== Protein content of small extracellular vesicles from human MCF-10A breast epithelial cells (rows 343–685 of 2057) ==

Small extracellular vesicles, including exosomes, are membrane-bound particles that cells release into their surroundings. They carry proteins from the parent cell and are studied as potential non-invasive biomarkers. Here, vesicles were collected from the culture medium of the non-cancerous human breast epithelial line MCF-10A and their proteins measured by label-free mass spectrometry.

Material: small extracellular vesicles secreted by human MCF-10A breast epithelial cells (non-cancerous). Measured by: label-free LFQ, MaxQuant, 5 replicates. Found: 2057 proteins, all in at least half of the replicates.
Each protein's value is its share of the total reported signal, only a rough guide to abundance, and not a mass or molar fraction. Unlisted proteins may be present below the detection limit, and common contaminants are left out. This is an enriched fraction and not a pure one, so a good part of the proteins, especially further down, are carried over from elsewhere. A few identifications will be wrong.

- Small ribosomal subunit protein eS4, X isoform (RPS4X) — 0.046%
- Envoplakin (EVPL) — 0.046%
- Dedicator of cytokinesis protein 8 (DOCK8) — 0.046%, found in 3 of 5
- STE20-like serine/threonine-protein kinase (SLK) — 0.046%
- Epithelial cell adhesion molecule (EPCAM) — 0.046%
- BAR/IMD domain-containing adapter protein 2 (BAIAP2) — 0.046%
- Large ribosomal subunit protein uL5 (RPL11) — 0.046%
- Large ribosomal subunit protein eL18 (RPL18) — 0.046%
- Acyl-CoA-binding protein (DBI) — 0.045%
- Protein PALS1 (PALS1) — 0.045%
- Small ribosomal subunit protein eS26 (RPS26/RPS26P11) — 0.045%
- Charged multivesicular body protein 3 (CHMP3) — 0.045%
- Annexin A8-like protein 1 (ANXA8L1) — 0.045%
- Elongation factor 1-delta (EEF1D) — 0.044%
- Protein kinase C and casein kinase substrate in neurons protein 2 (PACSIN2) — 0.044%
- Tyrosine-protein kinase FRK (FRK) — 0.044%
- Cysteine and glycine-rich protein 1 (CSRP1) — 0.044%
- Large ribosomal subunit protein uL15 (RPL27A) — 0.044%
- Heterogeneous nuclear ribonucleoprotein M (HNRNPM) — 0.044%
- Large ribosomal subunit protein uL4 (RPL4) — 0.044%
- Multivesicular body subunit 12A (MVB12A) — 0.044%
- Leukotriene A-4 hydrolase (LTA4H) — 0.044%
- Septin-2 (SEPTIN2) — 0.044%
- Clathrin light chain B (CLTB) — 0.044%
- Intercellular adhesion molecule 1 (ICAM1) — 0.044%
- T-complex protein 1 subunit beta (CCT2) — 0.044%
- Cytosolic non-specific dipeptidase (CNDP2) — 0.043%
- Serine/threonine-protein kinase 24 (STK24) — 0.043%
- Large ribosomal subunit protein eL8 (RPL7A) — 0.043%
- Large ribosomal subunit protein eL27 (RPL27) — 0.043%
- Plexin-B2 (PLXNB2) — 0.043%
- Calpain-2 catalytic subunit (B2RCM3) — 0.043%
- Proteasome subunit beta type-1 (PSMB1) — 0.043%
- Large ribosomal subunit protein eL22 (RPL22) — 0.043%
- cDNA, FLJ93654, highly similar to Homo sapiens serpin peptidase inhibitor, clade B (ovalbumin), member 2 (SERPINB2), mRNA (B2R7Y0) — 0.043%
- Bifunctional glutamate/proline--tRNA ligase (EPRS1) — 0.043%
- Serine/threonine-protein phosphatase PP1-alpha catalytic subunit (PPP1CA) — 0.043%
- Costars family protein ABRACL (ABRACL) — 0.043%
- 3'(2'),5'-bisphosphate nucleotidase 1 (BPNT1) — 0.042%
- Large ribosomal subunit protein uL11 (RPL12) — 0.042%
- Serpin B6 (SERPINB6) — 0.042%
- Nicotinamide N-methyltransferase (NNMT) — 0.042%
- 6-phosphogluconolactonase (PGLS) — 0.042%
- Catenin delta-1 (CTNND1) — 0.042%
- Proliferation-associated protein 2G4 (PA2G4) — 0.042%
- Eukaryotic initiation factor 4A-I (EIF4A1) — 0.041%
- Tubulin alpha-1C chain (TUBA1C) — 0.041%
- Small ribosomal subunit protein eS27 (RPS27/RPS27L) — 0.041%
- Myosin light chain 3 (MYL3/MYL1) — 0.041%
- Large neutral amino acids transporter small subunit 1 (SLC7A5) — 0.041%
- Immunoglobulin J chain (JCHAIN) — 0.041%
- High affinity copper uptake protein 1 (SLC31A1) — 0.041%
- Rho GDP-dissociation inhibitor 2 (ARHGDIB) — 0.041%
- Protein XRP2 (RP2) — 0.041%
- T-complex protein 1 subunit zeta (CCT6A) — 0.04%
- HLA class I histocompatibility antigen, B alpha chain (HLA-B) — 0.04%
- Large ribosomal subunit protein uL3 (RPL3) — 0.04%
- T-complex protein 1 subunit theta (CCT8) — 0.04%
- Carboxylic ester hydrolase (CES) — 0.04%, found in 4 of 5
- Major prion protein (PRNP) — 0.04%
- Translationally-controlled tumor protein (TPT1) — 0.04%
- Aminoacyl tRNA synthase complex-interacting multifunctional protein 1 (AIMP1) — 0.04%
- Synaptosomal-associated protein 23 (SNAP23) — 0.04%
- Purine nucleoside phosphorylase (PNP) — 0.039%
- Elongation factor 1-beta (EEF1B2) — 0.039%
- Disco-interacting protein 2 homolog B (DIP2B) — 0.039%
- Small ribosomal subunit protein uS9 (RPS16) — 0.039%
- Importin subunit beta-1 (KPNB1) — 0.039%
- Large ribosomal subunit protein uL6 (RPL9) — 0.039%
- Glyoxalase domain-containing protein 4 (GLOD4) — 0.039%
- Ribonuclease inhibitor (RNH1) — 0.039%
- Cullin-associated NEDD8-dissociated protein 1 (CAND1) — 0.038%
- Small ribosomal subunit protein uS5 (RPS2) — 0.038%
- MTOR-associated protein MEAK7 (MEAK7) — 0.038%
- Transcription elongation factor A protein 1 (TCEA1) — 0.038%, found in 3 of 5
- Septin-7 (SEPTIN7) — 0.038%
- Adenylosuccinate synthetase isozyme 2 (ADSS2) — 0.038%
- Abl interactor 1 (ABI1) — 0.038%
- Proteasome activator complex subunit 1 (PSME1) — 0.038%
- 14-3-3 protein eta (YWHAH) — 0.038%
- Serine/threonine-protein kinase TAO3 (TAOK3) — 0.038%
- Ras-related protein Rab-8B (RAB8B) — 0.038%
- Vacuolar protein sorting-associated protein 35 (VPS35) — 0.038%
- Adenylate kinase 2, mitochondrial (AK2) — 0.037%
- Large ribosomal subunit protein uL16 (RPL10) — 0.037%
- Neutral amino acid transporter B(0) (SLC1A5) — 0.037%
- Claudin-1 (CLDN1) — 0.037%
- T-complex protein 1 subunit delta (CCT4) — 0.037%
- Ras-related protein Rab-5B (RAB5B) — 0.037%
- Annexin A7 (ANXA7) — 0.037%
- Glutathione peroxidase 1 (GPX1) — 0.037%
- V-type proton ATPase catalytic subunit A (ATP6V1A) — 0.037%
- Desmoplakin (DSP) — 0.037%
- SH3 domain-binding glutamic acid-rich-like protein 3 (SH3BGRL3) — 0.036%, found in 4 of 5
- Integrin alpha-2 (ITGA2) — 0.036%
- UV excision repair protein RAD23 homolog B (RAD23B) — 0.036%
- GDP-L-fucose synthase (GFUS) — 0.036%
- Small ribosomal subunit protein eS12 (RPS12) — 0.036%
- Nck-associated protein 1 (NCKAP1) — 0.036%
- Interleukin-1 receptor antagonist protein (IL1RN) — 0.036%
- T-complex protein 1 subunit eta (CCT7) — 0.036%
- Small ribosomal subunit protein eS7 (RPS7) — 0.036%
- Copine-3 (CPNE3) — 0.036%
- Large ribosomal subunit protein eL30 (RPL30) — 0.035%
- Ly6/PLAUR domain-containing protein 3 (LYPD3) — 0.035%
- Ras-related protein Rab-13 (RAB13) — 0.035%
- V-type proton ATPase subunit B, kidney isoform (ATP6V1B1) — 0.035%
- Histone H2A type 2-A (H2AC18/H2AC11/H2AC7/…) — 0.035%
- Tubulin alpha-4A chain (TUBA4A) — 0.035%
- Galectin-8 (LGALS8) — 0.035%
- T-complex protein 1 subunit alpha (TCP1) — 0.035%
- Tropomyosin alpha-4 chain (TPM4) — 0.034%
- Retinaldehyde dehydrogenase 3 (ALDH1A3) — 0.034%
- T-complex protein 1 subunit epsilon (CCT5) — 0.034%
- Ubiquitin-conjugating enzyme E2 variant 1 (UBE2V1) — 0.034%
- Dipeptidyl peptidase 3 (DPP3) — 0.034%
- Myotrophin (MTPN) — 0.034%
- Eukaryotic translation initiation factor 3 subunit H (EIF3H) — 0.034%
- Small ribosomal subunit protein eS25 (RPS25) — 0.034%
- Heterogeneous nuclear ribonucleoprotein K (HNRNPK) — 0.034%
- Large ribosomal subunit protein eL6 (RPL6) — 0.034%
- Vesicle-associated membrane protein 8 (VAMP8) — 0.034%
- Large ribosomal subunit protein eL19 (RPL19) — 0.033%
- AP-2 complex subunit beta (AP2B1) — 0.033%
- Agrin (AGRN) — 0.033%
- Transaldolase (TALDO1) — 0.033%
- Large ribosomal subunit protein eL36 (RPL36) — 0.033%
- Small ribosomal subunit protein eS19 (RPS19) — 0.033%
- Keratin, type I cytoskeletal 19 (KRT19) — 0.033%, found in 4 of 5
- Prostaglandin E synthase 3 (PTGES3) — 0.033%
- Cytoplasmic dynein 1 heavy chain 1 (DYNC1H1) — 0.033%
- Ras-related protein Rab-14 (RAB14) — 0.033%
- Folate receptor alpha (FOLR1) — 0.033%
- Septin-9 (SEPTIN9) — 0.033%
- Proteasome subunit alpha type-3 (PSMA3) — 0.033%
- Methanethiol oxidase (SELENBP1) — 0.032%
- Transmembrane channel-like protein 5 (TMC5) — 0.032%
- Syntaxin-4 (STX4) — 0.032%
- CD166 antigen (ALCAM) — 0.032%
- Immunoglobulin superfamily member 8 (IGSF8) — 0.032%
- Plakophilin-3 (PKP3) — 0.032%
- HLA class I histocompatibility antigen, C alpha chain (HLA-C) — 0.032%
- Polypyrimidine tract-binding protein 1 (PTBP1) — 0.032%
- DnaJ homolog subfamily C member 5 (DNAJC5) — 0.032%
- Small ribosomal subunit protein uS17 (RPS11) — 0.032%
- Stress-induced-phosphoprotein 1 (STIP1) — 0.032%
- V-set domain-containing T-cell activation inhibitor 1 (VTCN1) — 0.032%
- Large ribosomal subunit protein uL1 (RPL10A) — 0.032%
- Monocarboxylate transporter 1 (SLC16A1) — 0.032%
- Band 4.1-like protein 4B (EPB41L4B) — 0.031%
- Cytoplasmic FMR1-interacting protein 1 (CYFIP1) — 0.031%
- Plasma membrane ascorbate-dependent reductase CYBRD1 (CYBRD1) — 0.031%
- SCCA2/SCCA1 fusion protein isoform 1 (Q5K634) — 0.031%
- TOM1-like protein 1 (TOM1L1) — 0.031%
- Large ribosomal subunit protein P1 (RPLP1) — 0.031%
- Proteasome subunit beta type-4 (PSMB4) — 0.031%
- Proteasome subunit alpha type-7 (PSMA7) — 0.031%
- InaD-like protein (PATJ) — 0.031%
- Syntaxin-binding protein 3 (STXBP3) — 0.031%
- Tubulin-specific chaperone A (TBCA) — 0.031%
- Nesprin-2 (SYNE2) — 0.031%
- Nicotinamide phosphoribosyltransferase (NAMPT) — 0.031%
- N-acetylneuraminate-9-phosphate synthase (NANS) — 0.03%
- Protein EFR3 homolog A (EFR3A) — 0.03%
- Serine/threonine-protein kinase WNK1 (WNK1) — 0.03%
- Serine/threonine-protein phosphatase 2A catalytic subunit beta isoform (PPP2CB) — 0.03%
- Heme-binding protein 2 (HEBP2) — 0.03%
- LIM and SH3 domain protein 1 (LASP1) — 0.03%
- Small ribosomal subunit protein uS15 (RPS13) — 0.03%
- Unconventional myosin-VI (MYO6) — 0.03%
- LHFPL tetraspan subfamily member 2 protein (LHFPL2) — 0.03%
- Large ribosomal subunit protein uL23 (RPL23A) — 0.03%
- Asparagine--tRNA ligase, cytoplasmic (NARS1) — 0.03%
- Golgin subfamily A member 7 (GOLGA7) — 0.03%
- Small ribosomal subunit protein uS10 (RPS20) — 0.03%
- Complement C3 (C3) — 0.03%
- Small ribosomal subunit protein uS7 (RPS5) — 0.03%
- Ras-related protein Rab-2A (RAB2A) — 0.03%
- Guanine nucleotide-binding protein G(s) subunit alpha isoforms XLas (GNAS) — 0.029%
- Large ribosomal subunit protein eL20 (RPL18A) — 0.029%
- Malate dehydrogenase, mitochondrial (MDH2) — 0.029%
- Adhesion G-protein coupled receptor G2 (ADGRG2) — 0.029%
- Obg-like ATPase 1 (OLA1) — 0.029%
- Phosphopentomutase (PGM2) — 0.029%
- Metastasis-associated in colon cancer protein 1 (MACC1) — 0.029%
- Ras-related protein Rab-27B (RAB27B) — 0.029%
- Cytochrome c (CYCS) — 0.029%
- ATP-citrate synthase (ACLY) — 0.029%
- Coronin-1B (CORO1B) — 0.029%
- Endoplasmic reticulum chaperone BiP (HSPA5) — 0.029%
- Dihydropyrimidinase-related protein 2 (DPYSL2) — 0.029%
- Large ribosomal subunit protein eL14 (RPL14) — 0.029%
- Cadherin-1 (CDH1) — 0.029%
- Proteasome subunit alpha type-1 (PSMA1) — 0.029%
- Transcriptional activator protein Pur-alpha (PURA) — 0.029%
- Large ribosomal subunit protein eL13 (RPL13) — 0.029%
- Myelin protein zero-like protein 2 (MPZL2) — 0.029%
- Integrin alpha-V (ITGAV) — 0.028%
- Adapter SH3BGRL (SH3BGRL) — 0.028%
- RPS10 — 0.028%
- Nucleophosmin (NPM1) — 0.028%
- Syntaxin-3 (STX3) — 0.028%
- Tropomyosin 1 (TPM1) — 0.028%
- Cysteine-rich tail protein 1 (CYSRT1) — 0.028%
- Desmocollin-2 (DSC2) — 0.028%
- CYFIP-related Rac1 interactor B (CYRIB) — 0.028%
- Septin-11 (SEPTIN11) — 0.028%
- Lactoylglutathione lyase (GLO1) — 0.028%
- Choline transporter-like protein 1 (SLC44A1) — 0.028%
- S-formylglutathione hydrolase (ESD) — 0.028%
- Serine/threonine-protein kinase MRCK beta (CDC42BPB) — 0.028%
- Coronin-1C (CORO1C) — 0.028%
- Biliverdin reductase A (BLVRA) — 0.028%
- Tumor necrosis factor alpha-induced protein 2 (TNFAIP2) — 0.027%
- Large ribosomal subunit protein uL29 (RPL35) — 0.027%, found in 4 of 5
- Lymphocyte function-associated antigen 3 (CD58) — 0.027%
- Glutathione reductase, mitochondrial (GSR) — 0.027%
- Tight junction protein 2 (TJP2) — 0.027%
- Protein SET (SET/SETSIP) — 0.027%
- Syntaxin-binding protein 2 (STXBP2) — 0.027%
- Glia maturation factor beta (GMFB) — 0.027%
- Rap1 GTPase-GDP dissociation stimulator 1 (RAP1GDS1) — 0.027%
- Carbonyl reductase [NADPH] 1 (CBR1) — 0.027%
- Voltage-gated chloride channel TMC4 (TMC4) — 0.027%
- Large ribosomal subunit protein uL18 (RPL5) — 0.027%
- V-type proton ATPase subunit E 1 (ATP6V1E1) — 0.027%
- Growth factor receptor-bound protein 2 (GRB2) — 0.027%
- Talin-1 (TLN1) — 0.027%
- Caldesmon (CALD1) — 0.027%
- Perilipin-3 (PLIN3) — 0.027%
- Small ubiquitin-related modifier 2 (SUMO2) — 0.027%
- Rho-related GTP-binding protein RhoF (RHOF) — 0.027%
- Chloride intracellular channel protein 2 (CLIC2) — 0.027%
- Spectrin alpha chain, non-erythrocytic 1 (SPTAN1) — 0.027%
- Ras-related protein Rab-1A (RAB1A) — 0.026%
- Poly(rC)-binding protein 2 (PCBP2) — 0.026%
- Dynein light chain 1, cytoplasmic (DYNLL1) — 0.026%
- Ferritin heavy chain (FTH1) — 0.026%
- Large ribosomal subunit protein eL24 (RPL24) — 0.026%
- Alpha-centractin (ACTR1A) — 0.026%
- Alcohol dehydrogenase class-3 (ADH5) — 0.026%
- Bifunctional phosphoribosylaminoimidazole carboxylase/phosphoribosylaminoimidazole succinocarboxamide synthetase (PAICS) — 0.026%
- Protein scribble homolog (SCRIB) — 0.026%
- ATP-dependent 6-phosphofructokinase, liver type (PFKL) — 0.026%
- Integrin alpha-6 (ITGA6) — 0.026%
- Large ribosomal subunit protein uL2 (RPL8) — 0.026%
- Charged multivesicular body protein 4a (CHMP4A) — 0.026%
- Aldehyde dehydrogenase, dimeric NADP-preferring (ALDH3A1) — 0.026%
- Inosine-5'-monophosphate dehydrogenase 2 (IMPDH2) — 0.025%
- Osteoclast-stimulating factor 1 (OSTF1) — 0.025%
- Rab GDP dissociation inhibitor alpha (GDI1) — 0.025%
- Spectrin beta chain, non-erythrocytic 1 (SPTBN1) — 0.025%
- Na(+)/H(+) exchange regulatory cofactor NHE-RF2 (NHERF2) — 0.025%
- Histone H3.2 (H3C15) — 0.025%
- Histone-binding protein RBBP4 (RBBP4) — 0.025%
- Glutathione S-transferase omega-1 (GSTO1) — 0.025%
- AP-2 complex subunit mu (AP2M1) — 0.025%
- Tripartite motif-containing protein 29 (TRIM29) — 0.025%
- Heterogeneous nuclear ribonucleoprotein A1 (HNRNPA1/HNRNPA1L3) — 0.025%
- Small ribosomal subunit protein uS12 (RPS23) — 0.025%
- Phosphoglucomutase-1 (PGM1) — 0.025%
- Glyoxylate reductase/hydroxypyruvate reductase (GRHPR) — 0.024%
- ADP-ribosylation factor 5 (ARF5) — 0.024%
- Protein diaphanous homolog 1 (DIAPH1) — 0.024%
- Protein SEC13 homolog (SEC13) — 0.024%
- Aldehyde dehydrogenase family 3 member B1 (ALDH3B1) — 0.024%
- Charged multivesicular body protein 6 (CHMP6) — 0.024%
- DnaJ homolog subfamily A member 1 (DNAJA1) — 0.024%
- Fibronectin (FN1) — 0.024%
- ATP-dependent RNA helicase DDX3X (DDX3X) — 0.024%
- Threonine--tRNA ligase 1, cytoplasmic (TARS1) — 0.024%
- Afadin (AFDN) — 0.024%
- Ras-related protein Rap-2c (RAP2C) — 0.024%
- Leucine-rich repeat-containing protein 47 (LRRC47) — 0.024%
- Laminin subunit alpha-5 (LAMA5) — 0.024%
- AP-2 complex subunit alpha-1 (AP2A1) — 0.024%
- Eukaryotic translation initiation factor 2 subunit 1 (EIF2S1) — 0.023%
- Eukaryotic translation initiation factor 2 subunit 3 (EIF2S3/EIF2S3B) — 0.023%
- Disks large homolog 1 (DLG1) — 0.023%
- Peptidyl-prolyl cis-trans isomerase FKBP4 (FKBP4) — 0.023%
- Proteasome subunit beta type-2 (PSMB2) — 0.023%
- Kinesin-1 heavy chain (KIF5B) — 0.023%
- Sodium/hydrogen exchanger 1 (SLC9A1) — 0.023%
- Lysosome-associated membrane glycoprotein 1 (LAMP1) — 0.023%
- 4-trimethylaminobutyraldehyde dehydrogenase (ALDH9A1) — 0.023%
- Dehydrogenase/reductase SDR family member 6 (BDH2) — 0.023%
- Alpha-2-macroglobulin-like protein 1 (A2ML1) — 0.023%
- Laminin subunit gamma-1 (LAMC1) — 0.023%
- Eukaryotic translation initiation factor 6 (EIF6) — 0.023%
- Heterogeneous nuclear ribonucleoproteins A2/B1 (HNRNPA2B1) — 0.023%
- Vacuolar protein sorting-associated protein 4A (VPS4A) — 0.023%
- Large ribosomal subunit protein eL34 (RPL34) — 0.023%
- Large ribosomal subunit protein eL28 (RPL28) — 0.022%
- Large ribosomal subunit protein eL33 (RPL35A) — 0.022%
- Coatomer subunit alpha (COPA) — 0.022%
- Alpha-soluble NSF attachment protein (NAPA) — 0.022%
- Septin-8 (SEPTIN8) — 0.022%
- Integrin alpha-5 (ITGA5) — 0.022%
- Laminin subunit alpha-3 (LAMA3) — 0.022%
- Spliceosome RNA helicase DDX39B (DDX39B/DDX39A) — 0.022%
- Vimentin (VIM) — 0.022%
- Coatomer subunit beta' (COPB2) — 0.022%
- Endophilin-A2 (SH3GL1) — 0.022%
- Proteasome subunit alpha type-4 (PSMA4) — 0.022%
- Tight junction protein 1 (TJP1) — 0.022%
- Polyadenylate-binding protein 1 (PABPC1) — 0.022%
- STAM-binding protein (STAMBP) — 0.022%
- Heterogeneous nuclear ribonucleoprotein A/B (HNRNPAB) — 0.021%
- Serine/threonine-protein kinase 26 (STK26) — 0.021%
- Phosphoserine aminotransferase (PSAT1) — 0.021%
- Actin-related protein 2/3 complex subunit 1A (ARPC1A) — 0.021%, found in 4 of 5
- Ras-related C3 botulinum toxin substrate 2 (RAC2) — 0.021%
- DnaJ homolog subfamily A member 2 (DNAJA2) — 0.021%
- Caveolin-1 (CAV1) — 0.021%
- F-box only protein 50 (NCCRP1) — 0.021%
- Aspartate aminotransferase, cytoplasmic (GOT1) — 0.021%
- Heterogeneous nuclear ribonucleoprotein H (HNRNPH1) — 0.021%
- Arginine--tRNA ligase, cytoplasmic (RARS1) — 0.021%
- Cyclin-Y (CCNY) — 0.021%
- Bifunctional purine biosynthesis protein ATIC (ATIC) — 0.021%
- Echinoderm microtubule-associated protein-like 2 (EML2) — 0.021%
- Hsp90 co-chaperone Cdc37 (CDC37) — 0.021%
- Large ribosomal subunit protein eL21 (RPL21) — 0.021%
- Visinin-like protein 1 (VSNL1) — 0.021%
- Coactosin-like protein (COTL1) — 0.021%
- 26S proteasome non-ATPase regulatory subunit 4 (PSMD4) — 0.021%
- Caveolae-associated protein 1 (CAVIN1) — 0.021%
- cDNA, FLJ96580, highly similar to Homo sapiens hepatoma-derived growth factor (high-mobility group protein 1-like) (HDGF), mRNA (B2RDE8) — 0.021%
- Guanine nucleotide-binding protein G(I)/G(S)/G(O) subunit gamma-10 (GNG10) — 0.021%
- Breakpoint cluster region protein (BCR) — 0.021%
- Heterogeneous nuclear ribonucleoprotein Q (SYNCRIP) — 0.021%
- Proteasome activator complex subunit 2 (PSME2) — 0.021%
- RuvB-like 1 (RUVBL1) — 0.02%
- Sorbitol dehydrogenase (SORD) — 0.02%
- Cysteine-rich protein 2 (CRIP2) — 0.02%
- Cytosol aminopeptidase (LAP3) — 0.02%
- Aldo-keto reductase family 1 member B1 (AKR1B1) — 0.02%
- Twinfilin-1 (TWF1) — 0.02%
- Protein disulfide-isomerase A3 (PDIA3) — 0.02%
- TOM1-like protein 2 (TOM1L2) — 0.02%
- Ras-related protein Rab-8A (RAB8A) — 0.02%
- Protein-L-isoaspartate(D-aspartate) O-methyltransferase (PCMT1) — 0.02%
- Fascin (FSCN1) — 0.02%